## Actin, cytoplasmic 1 (ACTG1) in Macaca mulatta [F6TII3]

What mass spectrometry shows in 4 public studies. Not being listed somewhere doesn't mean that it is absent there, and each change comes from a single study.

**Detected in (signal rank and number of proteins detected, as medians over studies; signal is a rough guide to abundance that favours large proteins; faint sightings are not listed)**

- stomach; #1 of 6600 (1 study)
- duodenum; #1 of 5900 (1 study)
- femoral artery; #2 of 3500 (1 study)
- femoral vein; #3 of 3300 (1 study)
- facial skin; #6 of 3400 (1 study)
- entorhinal cortex; #5 of 1300 (1 study)
- dorsolateral prefrontal cortex; #5 of 1100 (1 study)
- primary visual cortex; #11 of 1200 (1 study)
- heart; #140 of 3300 (1 study)
- skeletal muscle; #200 of 2000 (1 study)
- aqueous humor; #110 of 170 (1 study)

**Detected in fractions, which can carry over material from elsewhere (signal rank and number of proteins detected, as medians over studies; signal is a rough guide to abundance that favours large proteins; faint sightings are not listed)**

- lens nucleus, water-insoluble fraction; #12 of 270 (1 study)
- lens nucleus, water-soluble fraction; #17 of 180 (1 study)

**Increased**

- aqueous humor of rhesus macaques with porcine corneal xenografts | rejection ongoing vs surviving non-rejected graft | 5.6× (n=5)
- aqueous humor of rhesus macaques with porcine corneal xenografts | graft rejection vs surviving non-rejected graft | 2.1× (n=5)